Title: Yersinia pestis Aspartate-semialdehyde dehydrogenase (asd) [A0A3G5KZ08]

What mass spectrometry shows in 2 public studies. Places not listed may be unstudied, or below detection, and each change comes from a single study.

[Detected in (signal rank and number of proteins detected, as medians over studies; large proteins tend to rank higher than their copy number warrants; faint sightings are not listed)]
• flea proventriculus (Yersinia pestis with Xenopsylla cheopis); rank 420 of 1300 (1 study)
• cultured cells; rank 490 of 1600 (1 study)

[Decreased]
• Yersinia pestis KIM10+ grown in LB broth at 21 °C to mid-exponential phase; hdfR deletion vs wild type, grown at 21 °C: 1.6× (n=5)
• Yersinia pestis KIM10+ grown in LB broth at 37 °C to mid-exponential phase; hdfR deletion vs wild type, grown at 37 °C: 2.1× (n=5)